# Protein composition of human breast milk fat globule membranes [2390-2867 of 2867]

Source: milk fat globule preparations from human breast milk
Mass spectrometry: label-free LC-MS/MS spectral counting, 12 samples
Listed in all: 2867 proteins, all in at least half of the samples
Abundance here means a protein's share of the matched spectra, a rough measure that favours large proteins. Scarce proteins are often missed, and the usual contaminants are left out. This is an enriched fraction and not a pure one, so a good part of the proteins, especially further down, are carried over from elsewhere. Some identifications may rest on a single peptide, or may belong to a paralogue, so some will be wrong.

2390. ABR  29 ppm, known location: cell projection and dendritic spine
2391. CCNYL1  28 ppm, known location: cell membrane
2392. SRP14  28 ppm, known location: cytoplasm
2393. PLSCR3  28 ppm, known location: mitochondrion and nucleus
2394. GNL1  28 ppm
2395. GIMAP2  28 ppm, known location: lipid droplet
2396. PIGN  28 ppm, known location: endoplasmic reticulum
2397. SLC36A1  28 ppm, known location: cell membrane and apical cell membrane
2398. F10  28 ppm, known location: secreted
2399. PDGFC  28 ppm, known location: cytoplasm and cytosol
2400. SMIM11A  28 ppm
2401. LY6D  28 ppm, known location: cell membrane
2402. WDR45  28 ppm, known location: preautophagosomal structure and cytoplasm
2403. BOK  28 ppm, known location: mitochondrion and endoplasmic reticulum
2404. TINAGL1  28 ppm, known location: secreted
2405. CA2  28 ppm, known location: cytoplasm and cell membrane
2406. POFUT2  28 ppm, known location: endoplasmic reticulum and Golgi
2407. SH3BGRL3  28 ppm, known location: cytoplasm and cytosol
2408. PFDN6  28 ppm
2409. RPL35A  28 ppm, known location: cytoplasm
2410. CYP7B1  28 ppm, known location: endoplasmic reticulum and microsome membrane
2411. EPB41L1  27 ppm, known location: cytoplasm and cytoskeleton
2412. SLC16A4  27 ppm, known location: cell membrane
2413. MTCH1  27 ppm, known location: mitochondrion
2414. HFE  27 ppm, known location: cell membrane
2415. HIP1  27 ppm, known location: cytoplasm and nucleus
2416. FAM20A  27 ppm, known location: secreted and Golgi
2417. MAN2A1  27 ppm, known location: Golgi
2418. UBXN1  27 ppm, known location: cytoplasm
2419. ARFGEF1/ARFGEF2  27 ppm, known location: cytoplasm and perinuclear region
2420. NF2  27 ppm, known location: cell projection and filopodium membrane
2421. UAP1L1/UAP1  27 ppm
2422. STRADB  27 ppm, known location: nucleus and cytoplasm
2423. AK5  27 ppm, known location: cytoplasm
2424. METTL9  27 ppm, known location: endoplasmic reticulum and mitochondrion
2425. GPR107  27 ppm, known location: cell membrane and Golgi
2426. SCAMP3  27 ppm, known location: membrane
2427. GHDC  27 ppm, known location: endoplasmic reticulum and nucleus
2428. TMEM138  26 ppm, known location: vacuole and cell projection
2429. FAAH  26 ppm, known location: endomembrane system and cytoplasm
2430. SNRPF  26 ppm, known location: cytoplasm and cytosol
2431. SNF8  26 ppm, known location: cytoplasm and endosome membrane
2432. TJP3  26 ppm, known location: cell membrane and cell junction
2433. PLA2G4C  26 ppm, known location: cell membrane and endoplasmic reticulum
2434. FBXL8  26 ppm
2435. TBC1D17  26 ppm, known location: cytoplasmic vesicle and autophagosome
2436. USE1  26 ppm, known location: endoplasmic reticulum
2437. DRG2  26 ppm, known location: nucleus and cytoplasm
2438. HNRNPL  26 ppm, known location: nucleus and nucleoplasm
2439. PARP12  26 ppm, known location: nucleus and Golgi
2440. MAPK14  26 ppm, known location: cytoplasm and nucleus
2441. COMMD9  26 ppm, known location: nucleus and cytoplasmic vesicle
2442. TSPAN15  26 ppm, known location: cell membrane and late endosome membrane
2443. PRUNE1  26 ppm, known location: cytoplasm and nucleus
2444. NAA25  26 ppm, known location: cytoplasm
2445. SENP8  26 ppm
2446. GSTA1  26 ppm, known location: cytoplasm
2447. UQCR10  26 ppm, known location: mitochondrion
2448. COX5A  26 ppm, known location: mitochondrion
2449. INF2  26 ppm, known location: cytoplasm and perinuclear region
2450. H2AC25  26 ppm, known location: nucleus and chromosome
2451. NAA15  26 ppm, known location: cytoplasm and nucleus
2452. TTC17  25 ppm, known location: cytoplasm and cell membrane
2453. DOCK7  25 ppm, known location: cell projection and axon
2454. PFKFB2  25 ppm
2455. LBR  25 ppm, known location: nucleus and endoplasmic reticulum
2456. STRN  25 ppm, known location: cytoplasm and membrane
2457. TMBIM6  25 ppm, known location: endoplasmic reticulum
2458. SRM  25 ppm
2459. SEC62  25 ppm, known location: endoplasmic reticulum
2460. SEH1L  25 ppm, known location: chromosome and centromere
2461. ARMC1  25 ppm, known location: cytoplasm and mitochondrion
2462. RHOU  25 ppm, known location: cell membrane and Golgi
2463. CALM1/CALM2/CALM3  25 ppm, known location: cytoplasm and cytoskeleton
2464. DEFA1/DEFA3  25 ppm, known location: secreted
2465. PYCR1  25 ppm, known location: mitochondrion
2466. TNFSF10  25 ppm, known location: cell membrane and secreted
2467. CD40  25 ppm, known location: cell membrane and secreted
2468. LRPPRC  25 ppm, known location: mitochondrion and nucleus
2469. BLMH  25 ppm, known location: cytoplasm and cytoplasmic granule
2470. PLS1  25 ppm, known location: cytoplasm and cell projection
2471. GGACT  25 ppm
2472. PRKAG2  25 ppm
2473. ASNS  24 ppm
2474. APP  24 ppm, known location: cell membrane and membrane
2475. ATG7  24 ppm, known location: cytoplasm and preautophagosomal structure
2476. SLC7A8  24 ppm, known location: cell membrane and basolateral cell membrane
2477. PTEN  24 ppm, known location: cytoplasm and nucleus
2478. WASF2  24 ppm, known location: cytoplasm and cytoskeleton
2479. EIF4E  24 ppm, known location: cytoplasm and p-body
2480. PSMB9  24 ppm, known location: cytoplasm and nucleus
2481. STK25  24 ppm, known location: cytoplasm and Golgi
2482. ACAD9  24 ppm, known location: mitochondrion
2483. FAH  24 ppm
2484. FBXL20  24 ppm, known location: cytoplasm
2485. DGKA  24 ppm, known location: cytoplasm and cytosol
2486. MAT2A  24 ppm
2487. ARPC5L  24 ppm, known location: cytoplasm and cytoskeleton
2488. PTK2  24 ppm, known location: cell junction and focal adhesion
2489. PQLC3  24 ppm
2490. GFM1  24 ppm, known location: mitochondrion
2491. ATAD3A  24 ppm, known location: mitochondrion
2492. ARMCX3  24 ppm, known location: mitochondrion and cytoplasm
2493. TMPRSS11E  24 ppm, known location: cell membrane and secreted
2494. RINT1  24 ppm, known location: cytoplasm and endoplasmic reticulum
2495. PPIL1  24 ppm, known location: nucleus
2496. NCK2  24 ppm, known location: cytoplasm and endoplasmic reticulum
2497. GSS  24 ppm
2498. UBQLN2  24 ppm, known location: cytoplasm and nucleus
2499. BRI3BP  24 ppm, known location: mitochondrion
2500. GPD2  24 ppm, known location: mitochondrion
2501. NDUFA6  24 ppm, known location: mitochondrion
2502. MOCS2  24 ppm, known location: cytoplasm and cytosol
2503. VPS13A  24 ppm, known location: mitochondrion and endoplasmic reticulum
2504. GOT2  23 ppm, known location: mitochondrion and cell membrane
2505. FGFBP1  23 ppm, known location: secreted and extracellular space
2506. BLVRA  23 ppm, known location: cytoplasm and cytosol
2507. PLEKHS1  23 ppm
2508. VPS33A  23 ppm, known location: cytoplasmic vesicle and late endosome membrane
2509. TGFBR3  23 ppm, known location: cell membrane and secreted
2510. SH3YL1  23 ppm
2511. VPS53  23 ppm, known location: Golgi and endosome membrane
2512. TTC7A  23 ppm, known location: cytoplasm and cell membrane
2513. HNRNPF  23 ppm, known location: nucleus and nucleoplasm
2514. ASCC2  23 ppm, known location: nucleus
2515. UBE3A  23 ppm, known location: cytoplasm and nucleus
2516. WDR59  23 ppm, known location: lysosome
2517. FAM45A  23 ppm
2518. PLA2G3  23 ppm, known location: secreted and cell membrane
2519. RNF149  23 ppm, known location: membrane
2520. NDUFAF4  23 ppm, known location: mitochondrion and membrane
2521. LPP  23 ppm, known location: nucleus and cytoplasm
2522. POMGNT2  23 ppm, known location: endoplasmic reticulum
2523. MAN1A2  22 ppm, known location: Golgi
2524. GUCD1  22 ppm
2525. GAMT  22 ppm
2526. ARL6IP1  22 ppm, known location: endomembrane system and endoplasmic reticulum
2527. LAMTOR4  22 ppm, known location: lysosome
2528. EPN1  22 ppm, known location: cytoplasm and cell membrane
2529. PDRG1  22 ppm, known location: cytoplasm
2530. RFT1  22 ppm, known location: endoplasmic reticulum
2531. VPS9D1  22 ppm
2532. CARD6  22 ppm
2533. RPL36A  22 ppm, known location: cytoplasm
2534. NCR3LG1  22 ppm, known location: cell membrane
2535. PROCR  22 ppm, known location: membrane
2536. PPCS  22 ppm
2537. ATP8A1  22 ppm, known location: cytoplasmic vesicle and secretory vesicle
2538. ATP6V0A4  22 ppm, known location: apical cell membrane and basolateral cell membrane
2539. RAC3  22 ppm, known location: cytoplasm and endomembrane system
2540. RGL1  22 ppm
2541. PSMB5  22 ppm, known location: cytoplasm and nucleus
2542. GGCT  22 ppm
2543. DECR2  22 ppm, known location: peroxisome
2544. PPFIA1  22 ppm, known location: cytoplasm and cell cortex
2545. OCRL  22 ppm, known location: cytoplasmic vesicle and phagosome membrane
2546. RIC8A  22 ppm, known location: cytoplasm and cell cortex
2547. IGSF8  22 ppm, known location: cell membrane
2548. F8  22 ppm, known location: secreted and extracellular space
2549. BET1  22 ppm, known location: endoplasmic reticulum and Golgi
2550. ARV1  22 ppm, known location: endoplasmic reticulum
2551. SLC35A2  22 ppm, known location: endoplasmic reticulum and Golgi
2552. SNX30  22 ppm, known location: early endosome membrane
2553. IGLV3-21  22 ppm, known location: secreted and cell membrane
2554. PPP1CC  22 ppm, known location: cytoplasm and nucleus
2555. CPT2  22 ppm, known location: mitochondrion
2556. MARCHF5  22 ppm, known location: mitochondrion and endoplasmic reticulum
2557. TRIP6  22 ppm, known location: cytoplasm and cytoskeleton
2558. NPC1  22 ppm, known location: late endosome membrane and lysosome
2559. NTMT1  22 ppm, known location: nucleus
2560. RAE1  22 ppm, known location: cytoplasm and nucleus
2561. FGGY  22 ppm
2562. MCFD2  22 ppm, known location: endoplasmic reticulum and Golgi
2563. RNF145  22 ppm, known location: endoplasmic reticulum
2564. DERL3  22 ppm, known location: endoplasmic reticulum
2565. BIN3  21 ppm, known location: cytoplasm and cytoskeleton
2566. ALG13  21 ppm, known location: endoplasmic reticulum
2567. ABHD17A  21 ppm, known location: cell membrane and endosome membrane
2568. ATP6V0A2  21 ppm, known location: cell membrane and endosome membrane
2569. PAK2/PAK3  21 ppm, known location: cytoplasm and nucleus
2570. FAM3B  21 ppm, known location: secreted
2571. ARHGEF1  21 ppm, known location: cytoplasm and membrane
2572. MPC1  21 ppm, known location: mitochondrion
2573. OGDH  21 ppm, known location: mitochondrion and nucleus
2574. SETD3  21 ppm, known location: cytoplasm and nucleus
2575. UQCR11  21 ppm, known location: mitochondrion
2576. VPS26C  21 ppm, known location: endosome
2577. PEX13  21 ppm, known location: peroxisome
2578. ELP3  21 ppm, known location: cytoplasm and nucleus
2579. FKBP8  21 ppm, known location: mitochondrion
2580. STUB1  21 ppm, known location: cytoplasm and nucleus
2581. GIT1  21 ppm, known location: cytoplasm and synapse
2582. SAMD9L  21 ppm, known location: early endosome and mitochondrion
2583. RPS29  21 ppm, known location: cytoplasm and cytosol
2584. SLC37A1  21 ppm, known location: endoplasmic reticulum
2585. IP6K1  21 ppm, known location: cytoplasm and nucleus
2586. EIF2D  21 ppm, known location: cytoplasm
2587. TCF25  21 ppm, known location: nucleus and cytoplasm
2588. CRYBG3  20 ppm
2589. MAP4K2  20 ppm, known location: cytoplasm and basolateral cell membrane
2590. LEPROT  20 ppm, known location: Golgi and endosome membrane
2591. CTSB  20 ppm, known location: lysosome and melanosome
2592. MARVELD2  20 ppm, known location: cell membrane and cell junction
2593. GPR108  20 ppm, known location: Golgi
2594. CNOT9  20 ppm, known location: nucleus and cytoplasm
2595. SCAMP4  20 ppm, known location: membrane
2596. COMMD5  20 ppm, known location: cytoplasm and nucleus
2597. PIGQ  20 ppm, known location: membrane
2598. NTRK2  20 ppm, known location: cell membrane and endosome membrane
2599. SUN2  20 ppm, known location: nucleus and endosome membrane
2600. PRPSAP2  20 ppm
2601. VPS50  20 ppm, known location: recycling endosome and membrane
2602. ABHD6  20 ppm, known location: late endosome membrane and lysosome
2603. ARSD  19 ppm, known location: lysosome
2604. ANKRD22  19 ppm
2605. RADIL  19 ppm
2606. TLR3  19 ppm, known location: endoplasmic reticulum and endosome membrane
2607. APOL1  19 ppm, known location: secreted
2608. ATG5  19 ppm, known location: cytoplasm and preautophagosomal structure membrane
2609. MAN1B1  19 ppm, known location: endoplasmic reticulum
2610. STX16  19 ppm, known location: Golgi and cytoplasm
2611. SPR  19 ppm, known location: cytoplasm
2612. FER  19 ppm, known location: cytoplasm and cytoskeleton
2613. ENTPD5  19 ppm, known location: endoplasmic reticulum and secreted
2614. CHCHD3  19 ppm, known location: mitochondrion and cytoplasm
2615. ERO1B  19 ppm, known location: endoplasmic reticulum
2616. NF1  19 ppm, known location: nucleus and nucleolus
2617. MTMR2  19 ppm, known location: cytoplasm and early endosome membrane
2618. PHYH  19 ppm, known location: peroxisome
2619. VPS37A  19 ppm, known location: late endosome membrane and nucleus
2620. GPX7  19 ppm, known location: secreted
2621. SSR2  19 ppm, known location: endoplasmic reticulum
2622. CD180  19 ppm, known location: cell membrane
2623. DGKQ  19 ppm, known location: cytoplasm and cytosol
2624. EPB41L5/EPB41L4B  19 ppm, known location: cytoplasm and cell junction
2625. MOB4  19 ppm, known location: cytoplasm and perinuclear region
2626. TARDBP  18 ppm, known location: nucleus and cytoplasm
2627. SLIRP  18 ppm, known location: mitochondrion and nucleus
2628. MFAP4  18 ppm, known location: secreted and extracellular space
2629. PCDHB3  18 ppm, known location: cell membrane
2630. SRP19  18 ppm, known location: cytoplasm and nucleus
2631. TIMP4  18 ppm, known location: secreted
2632. NUDT3  18 ppm, known location: cytoplasm and nucleus
2633. SFRP1  18 ppm, known location: secreted
2634. SPAST  18 ppm, known location: membrane and endoplasmic reticulum
2635. CXCL17  18 ppm, known location: secreted
2636. LACC1  18 ppm, known location: cytoplasm and nucleus
2637. DHX9  18 ppm, known location: nucleus and nucleoplasm
2638. LCMT1  18 ppm
2639. ATP10D  18 ppm, known location: cell membrane and endoplasmic reticulum
2640. ERI3  18 ppm
2641. C5orf51  18 ppm
2642. PPIC  18 ppm, known location: cytoplasm
2643. SLC35B2  18 ppm, known location: Golgi
2644. ACAD11  18 ppm, known location: peroxisome and mitochondrion
2645. LCLAT1  18 ppm, known location: endoplasmic reticulum
2646. PTER  18 ppm, known location: cytoplasm and cytosol
2647. TRAPPC5  18 ppm, known location: Golgi and endoplasmic reticulum
2648. RHBDD2  18 ppm, known location: Golgi
2649. SCYL2  18 ppm, known location: cytoplasmic vesicle and clathrin-coated vesicle
2650. MYORG  18 ppm, known location: nucleus and endoplasmic reticulum
2651. ARPIN  18 ppm, known location: cell projection and lamellipodium
2652. LRRC8E  18 ppm, known location: cell membrane and endoplasmic reticulum
2653. FGR  18 ppm, known location: cell membrane and cell projection
2654. ACTR3B  17 ppm, known location: cytoplasm and cytoskeleton
2655. EMD  17 ppm, known location: nucleus
2656. NAT1  17 ppm, known location: cytoplasm
2657. WDR77  17 ppm, known location: nucleus and cytoplasm
2658. PELO  17 ppm, known location: cytoplasm
2659. ATP2C1  17 ppm, known location: Golgi
2660. GAA  17 ppm, known location: lysosome
2661. SSBP1  17 ppm, known location: mitochondrion
2662. GRB7  17 ppm, known location: cytoplasm and cell junction
2663. MAN2C1  17 ppm, known location: cytoplasm
2664. ABHD10  17 ppm, known location: mitochondrion
2665. SLC31A1  17 ppm, known location: cell membrane and early endosome membrane
2666. PGM2  17 ppm, known location: cytoplasm and cytosol
2667. PTK6  17 ppm, known location: cytoplasm and nucleus
2668. GCHFR  17 ppm, known location: nucleus and cytoplasm
2669. MOB3A  17 ppm
2670. TRIP4  17 ppm, known location: nucleus and cytoplasm
2671. ZC3HAV1L  17 ppm
2672. RNF115  17 ppm, known location: cytoplasm and nucleus
2673. CHMP2B  17 ppm, known location: cytoplasm and cytosol
2674. PIK3R4  17 ppm, known location: late endosome and cytoplasmic vesicle
2675. RNF121  17 ppm, known location: endoplasmic reticulum
2676. EFL1  17 ppm
2677. AIP  17 ppm, known location: cytoplasm
2678. CTSC  17 ppm, known location: lysosome
2679. LSM2  17 ppm, known location: nucleus
2680. AFDN  17 ppm, known location: cell junction and adherens junction
2681. PHLDA3  16 ppm, known location: cytoplasm and membrane
2682. NIPAL2  16 ppm, known location: membrane
2683. FBXO7  16 ppm, known location: cytoplasm and nucleus
2684. ECHDC1  16 ppm, known location: cytoplasm and cytosol
2685. CSNK1G3  16 ppm, known location: cytoplasm
2686. CHMP1A  16 ppm, known location: cytoplasm and endosome membrane
2687. EIF4E2  16 ppm, known location: cytoplasm and p-body
2688. SUMO2/SUMO4  16 ppm, known location: nucleus and pml body
2689. C6orf15  16 ppm, known location: secreted and extracellular space
2690. SLC22A5  16 ppm, known location: cell membrane and apical cell membrane
2691. TAX1BP3  16 ppm, known location: cytoplasm and nucleus
2692. ACVR1B  16 ppm, known location: cell membrane
2693. ACOT11  16 ppm, known location: mitochondrion and cytoplasm
2694. COMMD2  16 ppm, known location: cytoplasm
2695. BTN3A3  15 ppm, known location: cell membrane
2696. SLC41A1  15 ppm, known location: cell membrane and basolateral cell membrane
2697. NIT1  15 ppm, known location: mitochondrion and cytoplasm
2698. PRKDC  15 ppm, known location: nucleus and nucleolus
2699. RNF5  15 ppm, known location: cell membrane and mitochondrion
2700. CTH  15 ppm, known location: cytoplasm
2701. STIM2  15 ppm, known location: endoplasmic reticulum
2702. TENT5A  15 ppm, known location: cytoplasm
2703. PACS2  15 ppm, known location: endoplasmic reticulum and mitochondrion
2704. MOB3C  15 ppm
2705. STX8  15 ppm, known location: membrane
2706. TMEM8A  15 ppm
2707. CRB3  15 ppm, known location: apical cell membrane and cell junction
2708. LPIN2  15 ppm, known location: nucleus and cytoplasm
2709. SNAPIN  15 ppm, known location: membrane and cytoplasm
2710. TYMP  15 ppm
2711. DCTN6  15 ppm, known location: cytoplasm and cytoskeleton
2712. VRK2  15 ppm, known location: cytoplasm and endoplasmic reticulum
2713. ARMC8  15 ppm, known location: nucleus and cytoplasm
2714. TMUB1  15 ppm, known location: membrane and postsynaptic cell membrane
2715. SYPL1  15 ppm, known location: cytoplasmic vesicle membrane and melanosome
2716. CA13  15 ppm
2717. SEC23A  15 ppm, known location: cytoplasmic vesicle and copii-coated vesicle membrane
2718. CHMP4C  15 ppm, known location: cytoplasm and cytosol
2719. PRPF19  15 ppm, known location: nucleus and nucleoplasm
2720. FGFR1OP  15 ppm
2721. TMEM181  15 ppm, known location: membrane
2722. SLC38A3  15 ppm, known location: cell membrane and basolateral cell membrane
2723. CFI  15 ppm, known location: secreted and extracellular space
2724. PPAT  15 ppm
2725. ARFRP1  15 ppm, known location: Golgi
2726. ENAH  15 ppm, known location: cytoplasm and cytoskeleton
2727. TSTD1  15 ppm, known location: cytoplasm and perinuclear region
2728. TMEM9  15 ppm, known location: lysosome and late endosome membrane
2729. FAT2  15 ppm, known location: cell membrane and cell junction
2730. VPS45  15 ppm, known location: Golgi and endosome membrane
2731. LONP1  15 ppm, known location: mitochondrion
2732. PIK3C3  15 ppm, known location: midbody and late endosome
2733. KCMF1  15 ppm, known location: cytoplasm and late endosome
2734. MTHFR  15 ppm
2735. PTPN23  15 ppm, known location: nucleus and cytoplasm
2736. ANKHD1  15 ppm, known location: cytoplasm
2737. MAP3K5  15 ppm, known location: cytoplasm and endoplasmic reticulum
2738. SNRPE  15 ppm, known location: cytoplasm and cytosol
2739. LAMTOR5  14 ppm, known location: lysosome and cytoplasm
2740. NAALADL2  14 ppm, known location: membrane
2741. MAPK8  14 ppm, known location: cytoplasm and nucleus
2742. LSM1  14 ppm, known location: cytoplasm and p-body
2743. FMR1/FXR2  14 ppm, known location: cytoplasm and cytoplasmic ribonucleoprotein granule
2744. PCID2  14 ppm, known location: cytoplasm and nucleus
2745. CYP4V2  14 ppm, known location: endoplasmic reticulum
2746. CDK5  14 ppm, known location: cytoplasm and nucleus
2747. DCTD  13 ppm
2748. FUT2  13 ppm, known location: Golgi
2749. RNF7  13 ppm, known location: cytoplasm and nucleus
2750. QDPR  13 ppm
2751. MARVELD1  13 ppm, known location: cell membrane and cytoplasm
2752. ATP10A  13 ppm, known location: cell membrane and endoplasmic reticulum
2753. MOV10  13 ppm, known location: cytoplasm and p-body
2754. ADGRG2  13 ppm, known location: apical cell membrane
2755. MT-ND1  13 ppm, known location: mitochondrion
2756. RAB43  13 ppm, known location: cytoplasmic vesicle and phagosome
2757. SVIP  13 ppm, known location: membrane and smooth endoplasmic reticulum membrane
2758. LDLRAP1  13 ppm, known location: cytoplasm
2759. SLC22A18  13 ppm
2760. CD58  13 ppm, known location: cell membrane
2761. FUCA1  13 ppm, known location: lysosome
2762. RAI14  13 ppm, known location: cytoplasm and cytoskeleton
2763. CCDC115  13 ppm
2764. AP2S1  13 ppm, known location: cell membrane and membrane
2765. TOR1B  13 ppm, known location: endoplasmic reticulum and nucleus
2766. KIF16B  13 ppm, known location: cytoplasm and cytoskeleton
2767. ACER3  13 ppm, known location: endoplasmic reticulum and Golgi
2768. CRADD  13 ppm, known location: cytoplasm and nucleus
2769. CBR3  13 ppm, known location: cytoplasm
2770. RET  13 ppm, known location: cell membrane and endosome membrane
2771. AGK  13 ppm, known location: mitochondrion
2772. CTSS  13 ppm, known location: lysosome and secreted
2773. PEMT  13 ppm, known location: endoplasmic reticulum and mitochondrion
2774. TMEM168  13 ppm, known location: nucleus
2775. EIF2AK2  13 ppm, known location: cytoplasm and nucleus
2776. AP1M1  13 ppm, known location: Golgi and cytoplasmic vesicle
2777. PXDN  13 ppm, known location: secreted and extracellular space
2778. HS2ST1  13 ppm, known location: Golgi
2779. VCPIP1  13 ppm, known location: nucleus and cytoplasm
2780. PNPLA3  13 ppm, known location: membrane and lipid droplet
2781. COL24A1  13 ppm, known location: secreted and extracellular space
2782. BLOC1S5  13 ppm
2783. HNRNPH2  13 ppm, known location: nucleus and nucleoplasm
2784. WDR11  13 ppm, known location: cytoplasm and cytoskeleton
2785. SRP9  13 ppm, known location: cytoplasm
2786. ELAVL1  13 ppm, known location: cytoplasm and nucleus
2787. NUBP1  13 ppm, known location: cytoplasm and nucleus
2788. CARS1  13 ppm, known location: cytoplasm
2789. CFL2  13 ppm, known location: nucleus and cytoplasm
2790. ARIH1  12 ppm, known location: cytoplasm and nucleus
2791. ITPR3  12 ppm, known location: endoplasmic reticulum and cytoplasmic vesicle
2792. RPIA  12 ppm
2793. PHKG2  12 ppm
2794. GIGYF2  12 ppm
2795. HLA-E  12 ppm, known location: cell membrane and Golgi
2796. AKTIP  12 ppm, known location: cytoplasm and cell membrane
2797. NAA10  12 ppm, known location: cytoplasm and nucleus
2798. TUBGCP2  12 ppm, known location: cytoplasm and cytoskeleton
2799. UNC93A  12 ppm, known location: cell membrane
2800. KCNK1  12 ppm, known location: cell membrane and recycling endosome
2801. TM9SF1  12 ppm, known location: lysosome and cytoplasmic vesicle
2802. TSPAN1  12 ppm, known location: cell membrane and lysosome
2803. SERPINF2  11 ppm, known location: secreted
2804. PEX11A  11 ppm, known location: peroxisome
2805. HBS1L  11 ppm, known location: cytoplasm
2806. ENOSF1  11 ppm, known location: mitochondrion
2807. STK32C  11 ppm
2808. PRKAB2  11 ppm
2809. TLNRD1  11 ppm
2810. ECE1  11 ppm, known location: cell membrane
2811. MAP2K7  11 ppm, known location: nucleus and cytoplasm
2812. ITGAL  11 ppm, known location: cell membrane
2813. FAM126B  11 ppm
2814. SCRN3  11 ppm
2815. TRMT112  11 ppm, known location: nucleus and nucleoplasm
2816. UMPS  11 ppm
2817. METAP2  11 ppm, known location: cytoplasm
2818. PPP2R5A  11 ppm, known location: cytoplasm and nucleus
2819. IRAK4  11 ppm, known location: cytoplasm
2820. PEX2  11 ppm, known location: peroxisome
2821. PAPSS1  11 ppm
2822. OSMR  11 ppm, known location: membrane
2823. COL4A3BP  11 ppm
2824. PLCG2  11 ppm, known location: membrane raft
2825. ABCA5  11 ppm, known location: Golgi and lysosome
2826. TRAPPC1  11 ppm, known location: Golgi and endoplasmic reticulum
2827. ZFP36L1  11 ppm, known location: nucleus and cytoplasm
2828. COMMD7  11 ppm, known location: cytoplasmic vesicle
2829. GPN3  11 ppm
2830. DCAF11  11 ppm
2831. RNASE1  10 ppm, known location: secreted
2832. SULF2  10 ppm, known location: endoplasmic reticulum and Golgi
2833. PPT1  10 ppm, known location: lysosome and secreted
2834. PI4K2A  10 ppm, known location: Golgi and membrane raft
2835. HGH1  10 ppm
2836. AMFR  10 ppm, known location: endoplasmic reticulum
2837. ELP5  10 ppm, known location: nucleus and cytoplasm
2838. NIF3L1  10 ppm, known location: cytoplasm and nucleus
2839. ACADSB  10 ppm, known location: mitochondrion
2840. RACGAP1  9.2 ppm, known location: nucleus and cytoplasm
2841. FOCAD  9.1 ppm, known location: cell junction and focal adhesion
2842. ZFYVE1  9 ppm, known location: Golgi and endoplasmic reticulum
2843. IL1R1  9 ppm, known location: membrane and cell membrane
2844. NACA2  9 ppm, known location: cytoplasm and nucleus
2845. NUP155  9 ppm, known location: nucleus and nuclear pore complex
2846. NCCRP1  8.9 ppm, known location: cytoplasm
2847. PYCR3  8.8 ppm, known location: cytoplasm
2848. HMCN1  8.8 ppm, known location: secreted and extracellular space
2849. NTM  8.8 ppm, known location: cell membrane
2850. EIF4B  8.8 ppm
2851. SHC1  8.7 ppm, known location: cytoplasm and cell junction
2852. LSM4  8.7 ppm, known location: nucleus
2853. SYNJ2BP  8.6 ppm, known location: mitochondrion
2854. DCTN3  8.6 ppm, known location: cytoplasm and cytoskeleton
2855. MFSD5  8.6 ppm, known location: cell membrane
2856. GDAP2  8.6 ppm
2857. LTN1  8.6 ppm, known location: cytoplasm and cytosol
2858. TMEM237  8.6 ppm, known location: membrane and cell projection
2859. IFI16  8.5 ppm, known location: nucleus and cytoplasm
2860. NDUFA2  8.5 ppm, known location: mitochondrion
2861. HLA-DMB  8.5 ppm, known location: late endosome membrane and lysosome
2862. HNRNPH3  8.5 ppm, known location: nucleus
2863. AARSD1  8.4 ppm, known location: cytoplasm
2864. AHCYL2  8.4 ppm, known location: cytoplasm and microsome
2865. AKAP1  8.2 ppm, known location: mitochondrion
2866. NAA50  8.2 ppm, known location: cytoplasm and nucleus
2867. CNOT11  8.1 ppm, known location: cytoplasm and nucleus